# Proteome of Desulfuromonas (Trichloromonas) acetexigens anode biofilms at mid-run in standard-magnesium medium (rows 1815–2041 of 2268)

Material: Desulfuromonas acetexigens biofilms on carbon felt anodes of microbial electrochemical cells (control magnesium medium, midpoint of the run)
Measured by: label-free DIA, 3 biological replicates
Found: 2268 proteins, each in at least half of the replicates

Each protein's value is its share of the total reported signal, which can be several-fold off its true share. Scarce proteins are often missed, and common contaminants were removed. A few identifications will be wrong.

| Gene | Accession | Protein name | Amount (ppm) |
| --- | --- | --- | --- |
| FL622_10065 | A0A550JDH4 | DEAD/DEAH box helicase | 16 |
| FL622_14060 | A0A550J7H8 | Transcriptional regulator | 16 |
| FL622_00395 | A0A550JKH2 | Carboxysome shell carbonic anhydrase | 16 |
| FL622_03085 | A0A550JIQ6 | Flagellar protein | 16 |
| FL622_04050 | A0A550JJA9 | Flagellar hook-length control protein FliK | 16 |
| FL622_04155 | A0A550JJA5 | Cytochrome C | 16 |
| FL622_13365 | A0A550J8F5 | DUF4398 domain-containing protein | 16 |
| FL622_11260 | A0A550JBM9 | Cation diffusion facilitator family transporter | 16 |
| FL622_00480 | A0A550JKF0 | Redoxin domain-containing protein | 15 |
| FL622_01380 | A0A550JKW7 | histidine kinase | 15 |
| FL622_07615 | A0A550JGT8 | Type II toxin-antitoxin system RelE/ParE family toxin | 15 |
| FL622_00765 | A0A550JKN5 | Tetratricopeptide repeat protein | 15 |
| FL622_08825 | A0A550JFA9 | Beta-ketoacyl-[acyl-carrier-protein] synthase family protein | 15 |
| FL622_12795 | A0A550J971 | TIGR03016 family PEP-CTERM system-associated outer membrane protein | 15 |
| FL622_00760 | A0A550JKJ5 | AAA family ATPase | 15 |
| FL622_04730 | A0A550JJP1 | YeeE/YedE family protein | 15 |
| FL622_04245 | A0A550JJC7 | Bifunctional folylpolyglutamate synthase/dihydrofolate synthase | 15 |
| FL622_03250 | A0A550JIU7 | Glycine betaine/L-proline ABC transporter ATP-binding protein | 15 |
| FL622_13990 | A0A550J785 | ArsR family transcriptional regulator | 15 |
| thiL | A0A550JEY7 | Thiamine-monophosphate kinase | 15 |
| FL622_13765 | A0A550J7Y4 | Uncharacterized protein | 15 |
| FL622_06470 | A0A550JG93 | Site-specific integrase | 15 |
| FL622_07905 | A0A550JH24 | Sigma-54-dependent Fis family transcriptional regulator | 15 |
| FL622_03095 | A0A550JIS4 | Motility protein A | 15 |
| FL622_02860 | A0A550JIK0 | Transposase | 15 |
| FL622_16935 | A0A550J3M7 | Corrinoid adenosyltransferase | 15 |
| FL622_15180 | A0A550J6F7 | histidine kinase | 15 |
| ftsQ | A0A550J6Z6 | Cell division protein FtsQ | 15 |
| hypF | A0A550JDK8 | Carbamoyltransferase HypF | 15 |
| FL622_08115 | A0A550JEY5 | Outer membrane lipoprotein carrier protein LolA | 15 |
| FL622_12305 | A0A550J8W7 | DUF2157 domain-containing protein | 15 |
| FL622_02685 | A0A550JLM2 | Replication protein | 15 |
| FL622_08285 | A0A550JF12 | Nucleotidyltransferase domain-containing protein | 15 |
| FL622_01720 | A0A550JL26 | ABC transporter permease | 15 |
| FL622_02365 | A0A550JLE7 | PilZ domain-containing protein | 15 |
| FL622_00020 | A0A550JK64 | Chromosomal replication initiator protein DnaA | 15 |
| FL622_08705 | A0A550JF86 | Putative mRNA interferase YoeB | 15 |
| FL622_16290 | A0A550J5A1 | Hydrogenase | 15 |
| FL622_06495 | A0A550JG85 | Uncharacterized protein | 15 |
| FL622_10855 | A0A550JBW0 | Efflux RND transporter periplasmic adaptor subunit | 15 |
| FL622_16635 | A0A550J526 | Cyclase family protein | 15 |
| flgL | A0A550JGM1 | Flagellar hook-associated protein 3 | 15 |
| FL622_03530 | A0A550JIY6 | DUF4124 domain-containing protein | 15 |
| FL622_01815 | A0A550JL70 | M1 family peptidase | 14 |
| dut | A0A550JLI3 | Deoxyuridine 5'-triphosphate nucleotidohydrolase | 14 |
| FL622_09880 | A0A550JDD4 | Porin | 14 |
| FL622_17240 | A0A550J2X1 | SagB/ThcOx family dehydrogenase | 14 |
| FL622_09515 | A0A550JD31 | Energy-coupling factor transporter transmembrane protein EcfT | 14 |
| deoB | A0A550J8V6 | Phosphopentomutase | 14 |
| FL622_01685 | A0A550JL21 | CCA tRNA nucleotidyltransferase | 14 |
| hisH | A0A550JJ24 | Imidazole glycerol phosphate synthase subunit HisH | 14 |
| FL622_02045 | A0A550JL94 | Thioredoxin domain-containing protein | 14 |
| FL622_01155 | A0A550JKS3 | Response regulator | 14 |
| FL622_05895 | A0A550JHM3 | Glycosyltransferase family 2 protein | 14 |
| FL622_08835 | A0A550JFD0 | PAS domain S-box protein | 14 |
| FL622_01840 | A0A550JL65 | Methyltransferase domain-containing protein | 14 |
| FL622_05985 | A0A550JHR0 | Four helix bundle protein | 14 |
| FL622_12095 | A0A550JBA5 | RluA family pseudouridine synthase | 14 |
| FL622_09870 | A0A550JDC7 | ABC transporter permease | 14 |
| FL622_13205 | A0A550J8P1 | Purine nucleoside phosphorylase | 14 |
| FL622_06305 | A0A550JHU0 | TrkA family potassium uptake protein | 14 |
| FL622_15865 | A0A550J5Z4 | Hydrogenase iron-sulfur subunit | 14 |
| FL622_06230 | A0A550JHT9 | Biopolymer transporter ExbD | 14 |
| FL622_07690 | A0A550JGX3 | Type II secretion system protein J | 14 |
| FL622_04950 | A0A550JH49 | Tetratricopeptide repeat protein | 14 |
| FL622_03765 | A0A550JJ22 | C4-type zinc ribbon domain-containing protein | 14 |
| FL622_00840 | A0A550JKN6 | DUF808 domain-containing protein | 14 |
| FL622_08465 | A0A550JF60 | Sodium ion-translocating decarboxylase subunit beta | 13 |
| FL622_11970 | A0A550JAV8 | Alkaline phosphatase family protein | 13 |
| murJ | A0A550JKT5 | Probable lipid II flippase MurJ | 13 |
| FL622_08800 | A0A550JFA2 | Outer membrane lipoprotein carrier protein LolA | 13 |
| dmeF | A0A550JBN2 | CDF family Co(II)/Ni(II) efflux transporter DmeF | 13 |
| FL622_09425 | A0A550JCZ4 | 4Fe-4S dicluster domain-containing protein | 13 |
| FL622_14975 | A0A550J6A0 | DUF3375 domain-containing protein | 13 |
| FL622_02060 | A0A550JLB3 | Diguanylate cyclase | 13 |
| rsfS | A0A550J8E5 | Ribosomal silencing factor RsfS | 13 |
| rpmG | A0A550J7K5 | 50S ribosomal protein L33 | 13 |
| FL622_00155 | A0A550JK80 | dITP/XTP pyrophosphatase | 13 |
| ybaK | A0A550J689 | Cys-tRNA(Pro)/Cys-tRNA(Cys) deacylase | 13 |
| FL622_14005 | A0A550J790 | Toxin HicA | 13 |
| FL622_06285 | A0A550JHU7 | histidine kinase | 13 |
| FL622_02245 | A0A550JLD6 | CRISPR system precrRNA processing endoribonuclease RAMP protein Cas6 | 13 |
| FL622_00160 | A0A550JK85 | MaoC family dehydratase | 13 |
| FL622_11910 | A0A550JAV3 | Nitroreductase | 13 |
| FL622_11115 | A0A550JBP8 | RES domain-containing protein | 13 |
| FL622_09500 | A0A550JD66 | Deoxyribodipyrimidine photolyase | 13 |
| rpmC | A0A550J7H3 | 50S ribosomal protein L29 | 13 |
| gmhA | A0A550JHP6 | Phosphoheptose isomerase | 13 |
| FL622_05520 | A0A550JHF3 | TlyA family RNA methyltransferase | 13 |
| FL622_08950 | A0A550JFE2 | Class I SAM-dependent methyltransferase | 13 |
| FL622_07435 | A0A550JGS4 | Hydrogenase maturation protease | 12 |
| FL622_07970 | A0A550JEX1 | Radical SAM protein | 12 |
| FL622_06750 | A0A550JGD3 | (Fe-S)-binding protein | 12 |
| FL622_10690 | A0A550JBD2 | DUF2141 domain-containing protein | 12 |
| FL622_01800 | A0A550JL66 | Efflux RND transporter permease subunit | 12 |
| xerC | A0A550JDC5 | Tyrosine recombinase XerC | 12 |
| FL622_17020 | A0A550J3H8 | Cobalamin biosynthesis protein CbiG | 12 |
| FL622_00125 | A0A550JKA4 | Tetratricopeptide repeat protein | 12 |
| FL622_06270 | A0A550JHW0 | Ferredoxin | 12 |
| FL622_11755 | A0A550JAL0 | Glycosyltransferase | 12 |
| FL622_05325 | A0A550JHC0 | Glycoside hydrolase family 2 catalytic domain-containing protein | 12 |
| FL622_11250 | A0A550JBP9 | PAS domain-containing protein | 12 |
| FL622_09920 | A0A550JDD6 | DUF362 domain-containing protein | 12 |
| FL622_06225 | A0A550JHS1 | ROK family protein | 12 |
| FL622_07075 | A0A550JH16 | Citrate synthase (unknown stereospecificity) | 12 |
| acpS | A0A550JJE0 | Holo-[acyl-carrier-protein] synthase | 12 |
| FL622_04110 | A0A550JJ98 | DUF4931 domain-containing protein | 12 |
| FL622_16695 | A0A550J3R6 | ABC transporter ATP-binding protein | 12 |
| FL622_10465 | A0A550JBJ3 | histidine kinase | 12 |
| FL622_00570 | A0A550JLP9 | Recombinase | 12 |
| FL622_07930 | A0A550JES5 | ApeA N-terminal domain-containing protein | 12 |
| FL622_00550 | A0A550JKJ9 | Phosphate/phosphite/phosphonate ABC transporter substrate-binding protein | 12 |
| FL622_17205 | A0A550J2S9 | IS66 family transposase | 12 |
| FL622_01165 | A0A550JKX4 | Chemotaxis protein CheW | 12 |
| FL622_15265 | A0A550J6I7 | Uncharacterized protein | 12 |
| FL622_14990 | A0A550J6K3 | Zinc-dependent alcohol dehydrogenase family protein | 12 |
| FL622_04505 | A0A550JJF1 | TIGR03087 family PEP-CTERM/XrtA system glycosyltransferase | 12 |
| FL622_10085 | A0A550JDH1 | Phasin superfamily protein | 11 |
| FL622_11740 | A0A550JAX1 | histidine kinase | 11 |
| FL622_10560 | A0A550JB91 | Plasmid stabilization protein | 11 |
| FL622_08030 | A0A550JEY1 | Radical SAM protein | 11 |
| FL622_10025 | A0A550JDF7 | Glycerophosphodiester phosphodiesterase | 11 |
| FL622_07335 | A0A550JGQ4 | Flagellar protein FlgN | 11 |
| FL622_11075 | A0A550JBY9 | D-alanine--D-alanine ligase | 11 |
| FL622_02055 | A0A550JL89 | PBP domain-containing protein | 11 |
| FL622_12925 | A0A550J887 | Sigma-54-dependent Fis family transcriptional regulator | 11 |
| FL622_00410 | A0A550JKE2 | S8 family serine peptidase | 11 |
| cheD | A0A550JIM0 | Probable chemoreceptor glutamine deamidase CheD | 11 |
| FL622_12245 | A0A550J8Z8 | PilZ domain-containing protein | 11 |
| FL622_12500 | A0A550J908 | TRAP transporter TatT component family protein | 11 |
| FL622_01455 | A0A550JL03 | RNA-binding protein | 11 |
| FL622_11145 | A0A550JBN3 | ABC transporter ATP-binding protein | 11 |
| FL622_15055 | A0A550J6H9 | Cation acetate symporter | 11 |
| truC | A0A550J5T1 | tRNA pseudouridine(65) synthase TruC | 11 |
| FL622_04260 | A0A550JJC9 | Septum formation initiator family protein | 11 |
| FL622_15380 | A0A550J6D8 | NAD-dependent deacetylase | 11 |
| queF | A0A550JDE0 | NADPH-dependent 7-cyano-7-deazaguanine reductase | 11 |
| FL622_11435 | A0A550JAP1 | Uncharacterized protein | 11 |
| FL622_16700 | A0A550J429 | ABC transporter permease | 11 |
| mgtE | A0A550J646 | Magnesium transporter MgtE | 10 |
| FL622_01740 | A0A550JL32 | Acetoin utilization protein AcuC | 10 |
| FL622_15300 | A0A550J6Q8 | Flavodoxin family protein | 10 |
| FL622_05085 | A0A550JH66 | Site-specific integrase | 10 |
| FL622_10540 | A0A550JBI3 | HD domain-containing protein | 10 |
| FL622_10745 | A0A550JC49 | AraC family transcriptional regulator | 10 |
| FL622_16970 | A0A550J3J6 | Ankyrin repeat domain-containing protein | 10 |
| uppP | A0A550J5U1 | Undecaprenyl-diphosphatase | 10 |
| rsmI | A0A550J6V1 | Ribosomal RNA small subunit methyltransferase I | 10 |
| FL622_12470 | A0A550J8Z9 | DUF4136 domain-containing protein | 10 |
| FL622_01580 | A0A550JL07 | Helix-turn-helix domain-containing protein | 10 |
| FL622_08945 | A0A550JFB9 | IS5 family transposase | 10 |
| FL622_10945 | A0A550JBG8 | Glycosyltransferase 2-like domain-containing protein | 10 |
| FL622_16410 | A0A550J5C7 | TIGR03016 family PEP-CTERM system-associated outer membrane protein | 10 |
| FL622_06710 | A0A550JGC7 | M48 family metallopeptidase | 10 |
| FL622_11530 | A0A550JAH1 | Methylamine utilization protein MauE | 9.9 |
| FL622_05625 | A0A550JHJ7 | Uncharacterized protein | 9.9 |
| FL622_06665 | A0A550JGB4 | Nucleoside deaminase | 9.9 |
| cysH | A0A550JJ61 | Adenosine 5'-phosphosulfate reductase | 9.8 |
| FL622_12905 | A0A550J997 | Type II toxin-antitoxin system RelE/ParE family toxin | 9.8 |
| FL622_03645 | A0A550JIY8 | CoA-binding protein | 9.7 |
| FL622_01305 | A0A550JKV4 | Sigma-70 family RNA polymerase sigma factor | 9.7 |
| FL622_03795 | A0A550JJ67 | CvpA family protein | 9.7 |
| FL622_06690 | A0A550JGC1 | Restriction endonuclease subunit S | 9.7 |
| FL622_15145 | A0A550J6G7 | DUF523 and DUF1722 domain-containing protein | 9.5 |
| FL622_00540 | A0A550JKI4 | Response regulator | 9.5 |
| FL622_03475 | A0A550JJM3 | DUF1016 domain-containing protein | 9.5 |
| FL622_09875 | A0A550JDC3 | ABC transporter ATP-binding protein | 9.3 |
| FL622_04195 | A0A550JJB4 | Cytochrome c biogenesis protein ResB | 9.3 |
| FL622_08695 | A0A550JF83 | Addiction module toxin RelE | 9.3 |
| FL622_02650 | A0A550JLM0 | CreA family protein | 9.2 |
| FL622_09865 | A0A550JDB9 | ABC transporter permease | 9.2 |
| FL622_12760 | A0A550J9G4 | Tetratricopeptide repeat protein | 9.2 |
| FL622_05700 | A0A550JHI6 | LysR family transcriptional regulator | 9.2 |
| FL622_15395 | A0A550J624 | histidine kinase | 9.1 |
| FL622_12680 | A0A550J950 | Glycosyltransferase family 4 protein | 9.1 |
| FL622_10325 | A0A550JDI8 | PHP domain-containing protein | 9.1 |
| FL622_15875 | A0A550J5T3 | Heterodisulfide reductase subunit A | 8.9 |
| FL622_04845 | A0A550JHV4 | Four helix bundle protein | 8.9 |
| FL622_14615 | A0A550J6U1 | HAMP domain-containing protein | 8.9 |
| FL622_15465 | A0A550J608 | Fibronectin type-III domain-containing protein | 8.9 |
| FL622_08535 | A0A550JF57 | DUF4872 domain-containing protein | 8.9 |
| sbcD | A0A550J949 | Nuclease SbcCD subunit D | 8.8 |
| FL622_12435 | A0A550J9B6 | Transcriptional regulator | 8.8 |
| FL622_08830 | A0A550JFB3 | Beta-ketoacyl synthase | 8.7 |
| FL622_03240 | A0A550JIT6 | Lactoylglutathione lyase | 8.7 |
| FL622_12755 | A0A550J9H5 | Uncharacterized protein | 8.6 |
| FL622_03320 | A0A550JIT0 | ABC-F family ATP-binding cassette domain-containing protein | 8.6 |
| FL622_13330 | A0A550J8E7 | Serine/threonine-protein phosphatase | 8.6 |
| FL622_09725 | A0A550JD86 | ABC transporter ATP-binding protein | 8.6 |
| FL622_05650 | A0A550JHH7 | Phage tail sheath family protein | 8.5 |
| FL622_09505 | A0A550JD10 | DUF4197 domain-containing protein | 8.5 |
| FL622_08880 | A0A550JFC1 | Methylenetetrahydrofolate reductase | 8.4 |
| FL622_11765 | A0A550JAU1 | cysteine desulfurase | 8.4 |
| FL622_08095 | A0A550JEV2 | NusG domain II-containing protein | 8.4 |
| trpF | A0A550JJC8 | N-(5'-phosphoribosyl)anthranilate isomerase | 8.3 |
| FL622_04445 | A0A550JJE5 | Sigma-54-dependent Fis family transcriptional regulator | 8.3 |
| FL622_07920 | A0A550JEW3 | Antitoxin | 8.3 |
| FL622_05315 | A0A550JHA9 | Uncharacterized protein | 8.3 |
| pdxA | A0A550JFK4 | 4-hydroxythreonine-4-phosphate dehydrogenase | 8.3 |
| FL622_13410 | A0A550J8T6 | Uncharacterized protein | 8.2 |
| gspI | A0A550JGY9 | Type II secretion system protein I | 8.2 |
| FL622_09860 | A0A550JDC2 | Outer membrane lipoprotein-sorting protein | 8.2 |
| rlmN | A0A550J8C9 | Dual-specificity RNA methyltransferase RlmN | 8.2 |
| FL622_13535 | A0A550J7T7 | Ribosomal RNA small subunit methyltransferase E | 8.2 |
| FL622_08170 | A0A550JEZ2 | Uncharacterized protein | 8.1 |
| FL622_01785 | A0A550JL37 | PaaI family thioesterase | 8.1 |
| gluQ | A0A550JJ46 | Glutamyl-Q tRNA(Asp) synthetase | 8.1 |
| FL622_10935 | A0A550JBG7 | Response regulator | 8.1 |
| FL622_03080 | A0A550JIR4 | Basal-body rod modification protein FlgD | 8 |
| FL622_04650 | A0A550JJI7 | TIGR03790 family protein | 8 |
| FL622_09445 | A0A550JD65 | LysM peptidoglycan-binding domain-containing protein | 8 |
| FL622_10400 | A0A550JBM4 | Cytochrome C | 8 |
| FL622_10875 | A0A550JBF7 | DNA metabolism protein | 8 |
| FL622_08280 | A0A550JEY0 | HEPN domain-containing protein | 8 |
| FL622_15870 | A0A550J5Y9 | Fe-S oxidoreductase | 7.9 |
| FL622_15885 | A0A550J5X6 | Putative mRNA interferase YoeB | 7.9 |
| FL622_05670 | A0A550JHJ1 | HEAT repeat domain-containing protein | 7.8 |
| FL622_01300 | A0A550JKV1 | Peptidoglycan DD-metalloendopeptidase family protein | 7.8 |
| FL622_12395 | A0A550J8Z2 | Glycoside hydrolase family 3 | 7.8 |
| FL622_04190 | A0A550JJ94 | Carboxypeptidase regulatory-like domain-containing protein | 7.8 |
| FL622_11990 | A0A550JAX3 | 4Fe-4S dicluster domain-containing protein | 7.8 |
| FL622_09000 | A0A550JFC2 | Restriction endonuclease subunit S | 7.8 |
| FL622_11700 | A0A550JAK2 | Uncharacterized protein | 7.7 |
| FL622_08595 | A0A550JF65 | PbpA | 7.7 |
| FL622_16820 | A0A550J3P3 | Type II toxin-antitoxin system HipA family toxin | 7.7 |
| FL622_02070 | A0A550JL98 | DUF342 domain-containing protein | 7.7 |
| FL622_11360 | A0A550JAZ7 | LysR family transcriptional regulator | 7.6 |